# Metabolites identified in feces of vehicle-injected adult male C57BL/6N mice

Fecal pellets were collected from male C57BL/6N mice housed on a normal 12:12 h light:dark cycle, the day before light-cycle reversals began for the study's rhythm-disruption groups; these mice remained on the normal cycle. The mice had received three weekly subcutaneous injections of borate-buffered saline. They served as vehicle controls for immunization with heat-killed Mycobacterium vaccae, a soil bacterium studied for its immunoregulatory effects on stress resilience. Extracts were analysed by reverse-phase LC-MS/MS, and compounds were named by matching fragment spectra to reference libraries.

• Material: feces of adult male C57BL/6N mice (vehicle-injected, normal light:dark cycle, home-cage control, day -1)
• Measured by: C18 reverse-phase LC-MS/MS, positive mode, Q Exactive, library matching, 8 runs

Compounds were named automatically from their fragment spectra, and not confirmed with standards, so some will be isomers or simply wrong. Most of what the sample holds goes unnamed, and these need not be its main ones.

Metabolite,Runs identified in
O-Desmethylangolensin,5/8
Diferuloylputrescine,4/8
Equol,4/8
Glycerophosphocholine,4/8
Pantothenic acid,4/8
12-Ketolithocholic acid,3/8
Lumichrome,3/8
Riboflavin,3/8
Sinapic acid,3/8
Arginine,2/8
Enterolactone,2/8
Lithocholic acid,2/8
Thr-Phe,2/8

Several of these compounds come from gut bacteria acting on plant material in the chow. Equol and O-desmethylangolensin are bacterial products of soy isoflavones, and enterolactone comes from dietary lignans. Lithocholic acid and 12-ketolithocholic acid are secondary bile acids that intestinal bacteria make from host bile acids.